Xenopus tropicalis evpl, Envoplakin

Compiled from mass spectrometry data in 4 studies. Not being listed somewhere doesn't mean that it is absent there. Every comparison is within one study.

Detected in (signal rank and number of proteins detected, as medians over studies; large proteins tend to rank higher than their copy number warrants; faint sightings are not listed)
- stratum corneum — no. 10 of 290 (1 study)
- toe tip with claw — no. 110 of 2100 (1 study)
- toe tip — no. 380 of 2300 (1 study)
- back skin — no. 610 of 2100 (1 study)
- embryo — no. 940 of 1900 (1 study)

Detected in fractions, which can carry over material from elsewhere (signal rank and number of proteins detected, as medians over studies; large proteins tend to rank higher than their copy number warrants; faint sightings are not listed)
- skin, stratum corneum — no. 16 of 1200 (1 study)

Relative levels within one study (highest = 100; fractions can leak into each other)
- toe tip with claw 100, toe tip 20, back skin 10

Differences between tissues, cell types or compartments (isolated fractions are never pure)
- Xenopus tropicalis; clawed inner toe tips vs back skin: 9.5-fold higher (n=3)